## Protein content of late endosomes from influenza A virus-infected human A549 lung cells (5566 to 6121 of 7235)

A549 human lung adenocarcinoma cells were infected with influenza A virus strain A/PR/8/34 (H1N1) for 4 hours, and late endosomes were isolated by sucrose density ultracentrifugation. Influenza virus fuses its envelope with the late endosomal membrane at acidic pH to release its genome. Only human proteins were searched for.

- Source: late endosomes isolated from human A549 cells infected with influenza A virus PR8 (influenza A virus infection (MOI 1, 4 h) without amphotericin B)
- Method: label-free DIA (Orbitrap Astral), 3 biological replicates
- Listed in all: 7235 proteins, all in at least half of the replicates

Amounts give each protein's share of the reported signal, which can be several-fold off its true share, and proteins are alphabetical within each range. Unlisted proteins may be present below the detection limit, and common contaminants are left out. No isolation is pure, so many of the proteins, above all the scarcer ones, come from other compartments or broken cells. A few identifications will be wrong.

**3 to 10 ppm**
- A0A5C2G6K0, IGL c1799_light_IGKV3-15_IGKJ2
- A4GALT: known location: Golgi
- ABHD10: known location: mitochondrion
- ABHD13: known location: membrane
- ACAP2: known location: cell membrane and endosome membrane
- ACAT2: known location: cytoplasm and cytosol
- ACBD4
- ACP6: known location: mitochondrion
- ACSF3: known location: mitochondrion
- ACSS2: known location: cytoplasm and cytosol
- ACTL6A: known location: nucleus
- ACYP2
- AGMO: known location: endoplasmic reticulum
- AGTPBP1: known location: cytoplasm and cytosol
- AKAP10: known location: mitochondrion and membrane
- AKAP11: known location: cytoplasm and cytoskeleton
- AKAP9: known location: Golgi and cytoplasm
- AKTIP: known location: cytoplasm and cell membrane
- ALKBH5: known location: nucleus
- ALMS1: known location: cytoplasm and cytoskeleton
- ALS2
- ANAPC2
- ANK2: known location: cytoplasm and cytoskeleton
- ANKRD13D: known location: cell membrane and late endosome
- ANKRD44
- ANKZF1: known location: cytoplasm
- ANXA10
- AP5Z1: known location: cytoplasm and nucleus
- APOBEC3B: known location: nucleus
- ARHGAP22: known location: cytoplasm and nucleus
- ARHGAP26: known location: endosome membrane and cytoplasm
- ARHGAP39: known location: nucleus
- ARHGDIB: known location: cytoplasm and cytosol
- ARHGEF2: known location: cytoplasm and cytoskeleton
- ARHGEF28: known location: cytoplasm and cell membrane
- ARK2N: known location: nucleus
- ARRDC4: known location: early endosome and cell membrane
- ATP10D: known location: cell membrane and endoplasmic reticulum
- ATPAF2: known location: mitochondrion
- ATXN1L: known location: nucleus and cell projection
- AURKA: known location: cytoplasm and cytoskeleton
- AZI2: known location: cytoplasm
- B3GNT9: known location: Golgi
- B7Z3V1, Sodium/potassium-transporting ATPase subunit alpha
- BBX: known location: nucleus
- BCCIP: known location: nucleus and cytoplasm
- BCHE: known location: secreted
- BCL9L: known location: nucleus
- BLZF1: known location: Golgi and nucleus
- BNIP2: known location: cytoplasm and perinuclear region
- BOK: known location: mitochondrion and endoplasmic reticulum
- BPTF: known location: cytoplasm and nucleus
- BRCC3: known location: nucleus and cytoplasm
- BRD8: known location: nucleus
- BSDC1
- BTAF1: known location: nucleus
- BTBD2: known location: cytoplasm
- C1orf115: known location: membrane
- C1orf226
- C2CD2L: known location: endoplasmic reticulum and cell membrane
- C9orf78: known location: nucleus and chromosome
- CABLES1: known location: nucleus and cytoplasm
- CACNA2D2: known location: membrane
- CAMSAP2: known location: cytoplasm and cytoskeleton
- CASD1: known location: Golgi
- CASQ1: known location: endoplasmic reticulum and sarcoplasmic reticulum
- CBL: known location: cytoplasm and cell membrane
- CBR3: known location: cytoplasm
- CCDC61: known location: cytoplasm and cytoskeleton
- CCDC77
- CCDC80: known location: secreted and extracellular space
- CD83: known location: membrane
- CDC40: known location: nucleus
- CDCA3: known location: cytoplasm and cytosol
- CDH6: known location: cell membrane
- CDK16: known location: cytoplasm and cytoplasmic vesicle
- CEP164: known location: cytoplasm and cytoskeleton
- CEP350: known location: cytoplasm and cytoskeleton
- CEP41: known location: cytoplasm and cytoskeleton
- CEP72: known location: cytoplasm and cytoskeleton
- CEP97: known location: cytoplasm and cytoskeleton
- CES3: known location: endoplasmic reticulum
- CHAF1A: known location: nucleus
- CHCHD6: known location: mitochondrion
- CHD8: known location: nucleus
- CHST6: known location: Golgi
- CHTOP: known location: nucleus and nucleolus
- CLIP2: known location: cytoplasm and cytoskeleton
- CMAS: known location: nucleus
- CMTR2: known location: nucleus and cytoplasm
- CNOT8: known location: cytoplasm and nucleus
- COA7: known location: mitochondrion
- COG1: known location: Golgi
- COG2: known location: Golgi
- COG7: known location: Golgi
- COPS3: known location: cytoplasm and nucleus
- CORO1A: known location: cytoplasm and cytoskeleton
- CORO2A
- COX6B1: known location: mitochondrion
- CPOX: known location: mitochondrion
- CPSF1: known location: nucleus and nucleoplasm
- CPT2: known location: mitochondrion
- CRK: known location: cytoplasm and cell membrane
- CTBP2: known location: nucleus and synapse
- CTH: known location: cytoplasm
- CTTNBP2NL: known location: cell projection and lamellipodium
- CWF19L1
- CYP3A5: known location: endoplasmic reticulum and microsome membrane
- CYTH1: known location: cell membrane and cytoplasm
- CYTH3: known location: cytoplasm and cytosol
- DAGLA: known location: cell membrane and postsynaptic density membrane
- DCAF1: known location: cytoplasm and nucleus
- DEGS1: known location: mitochondrion and endoplasmic reticulum
- DGCR2: known location: membrane
- DGKD: known location: membrane and clathrin-coated pit
- DHDH
- DHODH: known location: mitochondrion
- DHRS7B: known location: endoplasmic reticulum
- DHX16: known location: nucleus and nucleoplasm
- DHX33: known location: nucleus and nucleolus
- DHX38: known location: nucleus
- DHX8: known location: nucleus
- DIPK1A: known location: endoplasmic reticulum
- DIS3L: known location: cytoplasm
- DISP1: known location: membrane
- DKFZp313F1310
- DKFZp686L11144
- DKFZp781E0833
- DMWD: known location: cytoplasm and nucleus
- DNAJC16: known location: endoplasmic reticulum
- DNTTIP1: known location: nucleus
- DOCK11
- DOCK4: known location: cell membrane and cell projection
- DOCK6: known location: cytoplasm and perinuclear region
- DPP8: known location: cytoplasm
- DPYSL5: known location: cytoplasm
- DTX4: known location: cytoplasm
- DVL3: known location: cytoplasm
- DYRK1A: known location: nucleus
- DZIP1: known location: cytoplasm and cytoskeleton
- ECI2: known location: mitochondrion and peroxisome
- ECSIT: known location: cytoplasm and nucleus
- EDEM1: known location: endoplasmic reticulum
- EFNB2: known location: cell membrane and cell junction
- EIF2AK4: known location: cytoplasm
- EIF2D: known location: cytoplasm
- EIF4E2: known location: cytoplasm and p-body
- ELP6: known location: cytoplasm and nucleus
- ENPEP: known location: cell membrane
- ENPP5: known location: secreted and membrane
- ENTPD7: known location: cytoplasmic vesicle membrane
- EPHX2: known location: cytoplasm and peroxisome
- EPS8L1: known location: cytoplasm
- ERBB3: known location: cell membrane and secreted
- ESPL1: known location: cytoplasm and nucleus
- ETHE1: known location: cytoplasm and nucleus
- EXOSC4: known location: cytoplasm and nucleus
- EXOSC9: known location: cytoplasm and nucleus
- EXPH5
- F2RL1: known location: cell membrane
- FAM120B: known location: nucleus
- FAM171B: known location: cytoplasmic granule and membrane
- FAM174B: known location: cell membrane and Golgi
- FAM241A: known location: membrane
- FAM89B: known location: cytoplasm and cell projection
- FANCG: known location: nucleus and cytoplasm
- FANCI: known location: nucleus and cytoplasm
- FASTKD5: known location: mitochondrion
- FBXO22: known location: cytoplasm and nucleus
- FBXO3: known location: nucleus
- FBXO42
- FCGR1A/FCGR1BP: known location: cell membrane
- FCHO2: known location: membrane and clathrin-coated pit
- FGD4: known location: cytoplasm and cytoskeleton
- FIP1L1: known location: nucleus
- FLAD1: known location: mitochondrion and cytoplasm
- FLJ00144
- FMNL3: known location: cytoplasm and cell membrane
- FNBP1L: known location: cytoplasm and cytoskeleton
- FNTB
- FRMD5: known location: membrane and cell junction
- FTO: known location: nucleus and cytoplasm
- FTSJ1: known location: cytoplasm and nucleus
- FUT11: known location: endoplasmic reticulum
- FZD5: known location: cell membrane and Golgi
- GALK2
- GALNT18: known location: Golgi
- GALNT5: known location: Golgi
- GATD3: known location: mitochondrion
- GBA2: known location: endoplasmic reticulum and Golgi
- GBP1: known location: cytoplasmic vesicle membrane and Golgi
- GCNT1: known location: Golgi
- GCSH: known location: mitochondrion
- GFOD2: known location: secreted and extracellular space
- GLMN
- GLRX5: known location: mitochondrion
- GNL3L: known location: nucleus and nucleolus
- GORASP1: known location: Golgi and endoplasmic reticulum
- GPATCH1
- GPR39: known location: cell membrane
- GPSM1: known location: cytoplasm and cytosol
- GRAMD1C: known location: endoplasmic reticulum and cell membrane
- GRIP1: known location: cytoplasmic vesicle and perikaryon
- GSTCD: known location: cytoplasm
- GTF2A2: known location: nucleus
- GTF2F2: known location: nucleus
- GTF2H2/GTF2H2C: known location: nucleus
- GTF3C2: known location: nucleus
- GTF3C4: known location: nucleus
- GTPBP1: known location: cytoplasm
- GTPBP10: known location: nucleus and nucleolus
- HAUS3: known location: cytoplasm and cytoskeleton
- HAUS8: known location: cytoplasm and cytoskeleton
- HAX1: known location: mitochondrion and endoplasmic reticulum
- HDGFL3: known location: nucleus
- HDHD2
- HDHD5
- HEL-109
- HERC1: known location: membrane and cytoplasm
- HIBCH: known location: mitochondrion
- HLA-F: known location: cell membrane and early endosome membrane
- HLCS: known location: cytoplasm and mitochondrion
- HMBS: known location: cytoplasm and cytosol
- HNRNPLL
- HSDL1: known location: mitochondrion
- ICMT: known location: endoplasmic reticulum
- IDH3G: known location: mitochondrion
- IFITM3: known location: cell membrane and late endosome membrane
- IFT25: known location: cell projection and cilium
- IFT57: known location: cell projection and cilium
- IFT70A: known location: cell projection and cilium
- IFT81: known location: cell projection and cilium
- IFT88: known location: cytoplasm and cytoskeleton
- IL17RC: known location: cell membrane
- IL1RN: known location: secreted and cytoplasm
- INPP4A: known location: early endosome membrane and recycling endosome membrane
- IP6K2
- IPO8: known location: cytoplasm and nucleus
- IQSEC1: known location: cytoplasm and nucleus
- IRF2BP2: known location: cytoplasm and nucleus
- ISCA1: known location: mitochondrion
- ISCU: known location: mitochondrion and cytoplasm
- ISOC2: known location: cytoplasm and nucleus
- ITGA10: known location: membrane
- ITGB1BP1: known location: nucleus and cytoplasm
- ITPRIPL2: known location: membrane
- JCAD: known location: cell junction and adherens junction
- JPT1: known location: nucleus and cytoplasm
- JUNB: known location: nucleus
- KDM4B: known location: nucleus
- KIAA0930
- KIN: known location: nucleus and cytoplasm
- KLHL13
- KLHL2: known location: cytoplasm and cytoskeleton
- KLHL5: known location: cytoplasm and cytoskeleton
- KLRG2: known location: membrane
- LARGE2: known location: Golgi
- LCP1: known location: cytoplasm and cytoskeleton
- LIN7B: known location: cell membrane and basolateral cell membrane
- LOXL2: known location: secreted and extracellular space
- LRCH3: known location: cytoplasm
- LRCH4: known location: cell membrane
- LRP3: known location: membrane and coated pit
- LRRC20
- LRRC49: known location: cytoplasm and cytoskeleton
- LRRC8B: known location: cell membrane and endoplasmic reticulum
- LUC7L
- LURAP1L
- LYSMD2
- MAFG: known location: nucleus
- MAGI1: known location: cell junction and tight junction
- MAGI3: known location: cell membrane and cell junction
- MAN1A2: known location: Golgi
- MAP1A: known location: cytoplasm and cytoskeleton
- MAP2K4: known location: cytoplasm and nucleus
- MAP3K21
- MAP3K4: known location: cytoplasm and perinuclear region
- MAPK14: known location: cytoplasm and nucleus
- MAPKAPK2: known location: cytoplasm and nucleus
- MARCHF8: known location: Golgi and endoplasmic reticulum
- MAST2: known location: cytoplasm and cytoskeleton
- MBNL2: known location: nucleus and cytoplasm
- MCOLN3: known location: cell membrane and early endosome membrane
- MCRIP1: known location: nucleus and cytoplasm
- MEF2D: known location: nucleus
- MEST: known location: endoplasmic reticulum
- MFAP3L: known location: cell membrane and nucleus
- MFSD9: known location: membrane
- MGME1: known location: mitochondrion
- MICAL1: known location: cytoplasm and cytoskeleton
- MINDY3: known location: nucleus
- MLYCD: known location: cytoplasm and mitochondrion
- MORF4L2: known location: nucleus
- MOSPD3: known location: membrane
- MPHOSPH10: known location: nucleus and nucleolus
- MPHOSPH8: known location: nucleus and chromosome
- MRPL27: known location: mitochondrion
- MRTFA: known location: cytoplasm and nucleus
- MRTFB: known location: nucleus
- MSTO1: known location: mitochondrion and cytoplasm
- MTMR10
- MUC5AC
- MUL1: known location: mitochondrion and peroxisome
- MYH11: known location: melanosome
- MYH3: known location: cytoplasm and myofibril
- MYO5C
- NAA60: known location: Golgi
- NADSYN1
- NANP
- NAPEPLD: known location: Golgi and early endosome membrane
- NCDN: known location: cytoplasm and cytosol
- NCOR1: known location: nucleus
- ND5
- NDUFAF4: known location: mitochondrion and membrane
- NECTIN1: known location: cell membrane and cell junction
- NEK4: known location: cell projection and cilium
- NELFCD: known location: nucleus
- NES
- NFAT5: known location: nucleus and cytoplasm
- NFXL1: known location: membrane
- NHSL2
- NIFK: known location: nucleus and nucleolus
- NLE1: known location: nucleus and nucleolus
- NMNAT1: known location: nucleus
- NOL3: known location: nucleus and nucleolus
- NOL9: known location: nucleus and nucleolus
- NOP16: known location: nucleus and nucleolus
- NR0B1: known location: nucleus and cytoplasm
- NR2C2: known location: nucleus
- NTMT1: known location: nucleus
- NUB1: known location: nucleus
- NUBP2: known location: nucleus and cytoplasm
- NUDT4: known location: cytoplasm
- OAF
- ORC4: known location: nucleus
- ORC5: known location: nucleus and chromosome
- OSBPL2: known location: cytoplasm and cytosol
- OSBPL5: known location: endoplasmic reticulum
- OTULIN: known location: cytoplasm
- OXA1L: known location: mitochondrion
- PAPSS1
- PARP2: known location: nucleus and chromosome
- PCCA: known location: mitochondrion
- PCID2: known location: cytoplasm and nucleus
- PCNT: known location: cytoplasm and cytoskeleton
- PCSK9: known location: cytoplasm and secreted
- PDE9A: known location: cell projection and ruffle membrane
- PDGFRL: known location: secreted
- PEA15: known location: cytoplasm
- PEX16: known location: peroxisome
- PHC3: known location: nucleus
- PHF14: known location: nucleus and chromosome
- PHF23: known location: nucleus and cytoplasm
- PITPNM2: known location: endomembrane system
- PLA2G4B: known location: cytoplasm and cytosol
- PLCG1: known location: cell projection and lamellipodium
- PLCG2: known location: membrane raft
- PLPP6: known location: endoplasmic reticulum and nucleus
- PLXNA2: known location: cell membrane
- POGZ: known location: nucleus and chromosome
- POLA2: known location: nucleus
- POLD3: known location: cytoplasm and nucleus
- POLR1B: known location: nucleus and nucleolus
- POMT1: known location: endoplasmic reticulum
- POP1: known location: nucleus and nucleolus
- POP4: known location: nucleus and nucleolus
- PPIG: known location: nucleus
- PPM1A: known location: nucleus and cytoplasm
- PPP1R15B
- PPP1R8: known location: nucleus and cytoplasm
- PPP4R3A: known location: cytoplasm and cytoskeleton
- PPWD1: known location: nucleus
- PRKAR1B: known location: cell membrane
- PRMT3: known location: cytoplasm and cytosol
- PRMT7: known location: cytoplasm and cytosol
- PROSER2
- PRPF38B: known location: nucleus
- PRR5L
- PRRC2B
- PTAR1
- PTPN6: known location: cytoplasm and nucleus
- PTPRB: known location: membrane
- PTPRD: known location: membrane
- PTRHD1
- PUM3: known location: nucleus and nucleolus
- PURB: known location: nucleus
- PUS7: known location: nucleus
- PXDC1
- PXYLP1: known location: Golgi
- Q53G99, Actin, cytoplasmic 1
- QTRT2: known location: cytoplasm and mitochondrion
- R3HDM2: known location: nucleus
- RAB11FIP2: known location: cell projection and phagocytic cup
- RAB20: known location: Golgi and cytoplasmic vesicle
- RAD18: known location: nucleus and cytoplasm
- RALGPS2: known location: cytoplasm and cell membrane
- RANBP10: known location: cytoplasm and cytosol
- RANBP9: known location: cytoplasm and nucleus
- RB1: known location: nucleus and cytoplasm
- RBBP9
- RBIS: known location: nucleus and nucleolus
- RBKS: known location: cytoplasm and nucleus
- RBM33: known location: nucleus and cytoplasm
- RBMS2: known location: nucleus
- RCCD1: known location: chromosome
- RCN3: known location: endoplasmic reticulum
- RECQL5: known location: nucleus and nucleoplasm
- RETREG1: known location: Golgi and endoplasmic reticulum
- REXO4: known location: nucleus and nucleolus
- RGPD8/RGPD5
- RHOB: known location: late endosome membrane and cell membrane
- RHOD: known location: cell membrane and early endosome
- RHPN1
- RIC1: known location: cytoplasm and cytosol
- RIC8B: known location: cytoplasm and cell cortex
- RIOK2: known location: cytoplasm
- RIPOR1: known location: cytoplasm and Golgi
- RMDN1: known location: cytoplasm and cytoskeleton
- RNF121: known location: endoplasmic reticulum
- RNF14: known location: cytoplasm and nucleus
- ROR2: known location: cell membrane
- RPGRIP1L: known location: cytoplasm and cytoskeleton
- RPL7L1
- RPS19BP1: known location: nucleus and nucleolus
- RPS5: known location: cytoplasm and nucleus
- RPS6KA4: known location: nucleus
- RPS6KB1: known location: synapse and synaptosome
- RPS6KC1: known location: cytoplasm and membrane
- RRP15
- RSPO3: known location: secreted
- RTN4IP1: known location: mitochondrion
- RTTN: known location: cytoplasm and cytoskeleton
- RUBCN: known location: late endosome and lysosome
- RUNDC1
- RUSC2: known location: cytoplasm and cytosol
- SACS: known location: cytoplasm
- SARG: known location: cytoplasm
- SCML2: known location: nucleus
- SCN2A: known location: cell membrane
- SCO1: known location: mitochondrion
- SELENOF: known location: endoplasmic reticulum
- SELENOM: known location: cytoplasm and perinuclear region
- SEMA4D: known location: cell membrane
- SEPTIN6: known location: cytoplasm and cytoskeleton
- SERF2
- SERPINF1: known location: secreted and melanosome
- SF3B6: known location: nucleus
- SIK3: known location: cytoplasm
- SIRT3: known location: mitochondrion
- SIRT5: known location: mitochondrion and cytoplasm
- SKA3: known location: cytoplasm and cytoskeleton
- SLC10A4: known location: cell membrane
- SLC25A44: known location: mitochondrion
- SLC35E2B: known location: membrane
- SLC35G1: known location: cell membrane and endoplasmic reticulum
- SLC43A1: known location: cell membrane and apical cell membrane
- SLC7A5P1: known location: membrane
- SLFN11: known location: nucleus and chromosome
- SLX9: known location: nucleus and nucleolus
- SMAD7: known location: nucleus and cytoplasm
- SMARCC1: known location: nucleus and cytoplasm
- SMARCD1: known location: nucleus
- SMPD2: known location: cell membrane
- SMTN: known location: cytoplasm and cytoskeleton
- SNX19: known location: early endosome membrane and cytoplasmic vesicle membrane
- SNX25: known location: endosome membrane
- SOAT1: known location: endoplasmic reticulum
- SOD3: known location: secreted and extracellular space
- SORBS1: known location: cell junction and adherens junction
- SPATS2: known location: cytoplasm
- SPEN: known location: nucleus
- SPICE1: known location: cytoplasm and cytoskeleton
- SPRYD3
- SPRYD4
- SRA1: known location: nucleus and cytoplasm
- SRPK1: known location: cytoplasm and nucleus
- SRPX: known location: cell surface
- SSU72: known location: nucleus and cytoplasm
- ST6GAL1: known location: Golgi and secreted
- ST7: known location: membrane
- STAG2: known location: nucleus and chromosome
- STARD10: known location: cell projection and cilium
- STEEP1: known location: cytoplasm and endoplasmic reticulum
- STON1: known location: cytoplasm and membrane
- STRBP: known location: cytoplasm
- SUGP2: known location: nucleus
- SYF2: known location: nucleus
- SYTL3: known location: endomembrane system
- TAF5: known location: nucleus
- TARBP1
- TASOR2
- TBC1D22A
- TBC1D9
- TBL1X: known location: nucleus
- TCP11L1
- TDRP: known location: nucleus and cytoplasm
- TECPR1: known location: cytoplasmic vesicle and autophagosome membrane
- TEX10: known location: nucleus and nucleoplasm
- TFB2M: known location: mitochondrion
- TFIP11: known location: cytoplasm and nucleus
- TGFB2: known location: secreted and extracellular space
- THTPA: known location: cytoplasm
- TIMM10: known location: mitochondrion
- TIMM8A: known location: mitochondrion
- TLR5: known location: cell membrane
- TLR6: known location: cell membrane and cytoplasmic vesicle
- TMC7: known location: membrane
- TMEM120A: known location: cell membrane and nucleus
- TMEM39A: known location: endoplasmic reticulum
- TMEM59L: known location: Golgi
- TMOD1: known location: cytoplasm and cytoskeleton
- TNPO2: known location: cytoplasm and nucleus
- TRA2B: known location: nucleus
- TRABD
- TRAF7: known location: cytoplasmic vesicle and cytoplasm
- TRAM2: known location: membrane
- TRIM13: known location: endoplasmic reticulum
- TRIM27: known location: nucleus and cytoplasm
- TRIM38: known location: cytoplasm
- TRIM65: known location: cytoplasm
- TRMT11: known location: cytoplasm
- TRMT1L: known location: nucleus and nucleolus
- TRMT61B: known location: mitochondrion
- TSPAN10: known location: cell membrane
- TTC17: known location: cytoplasm and cell membrane
- TTC38
- TUT7: known location: cytoplasm
- UBE2L6
- UBR1: known location: cytoplasm and cytosol
- UNC5D: known location: cell membrane
- UNK: known location: cytoplasm
- URB1: known location: nucleus and nucleolus
- USP20: known location: cytoplasm and endoplasmic reticulum
- USP22: known location: nucleus and cytoplasm
- USP4: known location: cytoplasm and nucleus
- UTP6: known location: nucleus and nucleolus
- VPS13D
- VPS50: known location: recycling endosome and membrane
- VSIG10L: known location: membrane
- WBP1L: known location: membrane
- WDR13: known location: nucleus
- WDR46: known location: nucleus and nucleolus
- WDR54: known location: vesicle and cytoplasm
- WDR73: known location: cytoplasm and cytoskeleton
- XIAP: known location: cytoplasm and nucleus
- XPO6: known location: nucleus and cytoplasm
- XRCC4: known location: nucleus and chromosome
- YPEL5: known location: nucleus and cytoplasm
- YTHDF1: known location: cytoplasm and p-body
- YTHDF2: known location: cytoplasm and cytosol
- ZCCHC4: known location: nucleus and nucleolus
- ZDHHC3: known location: Golgi
- ZFYVE9: known location: cytoplasm and early endosome membrane
- ZGPAT: known location: nucleus
- ZNF185: known location: cytoplasm and cytoskeleton
- ZNRD2: known location: cytoplasm